## tsf (Elongation factor Ts) in Mycolicibacterium smegmatis [A0QVB9]

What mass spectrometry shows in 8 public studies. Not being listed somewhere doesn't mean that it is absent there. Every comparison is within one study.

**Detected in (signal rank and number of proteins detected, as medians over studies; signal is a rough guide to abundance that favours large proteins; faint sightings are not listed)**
* cultured cells	no. 26 of 2800 (7 studies, 10 to 320)

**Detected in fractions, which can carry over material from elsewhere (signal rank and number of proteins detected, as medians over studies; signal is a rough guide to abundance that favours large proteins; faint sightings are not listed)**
* cultured cells, soluble fraction	no. 18 of 1600 (1 study)
* cultured cells, ribosomes	no. 260 of 3100 (1 study)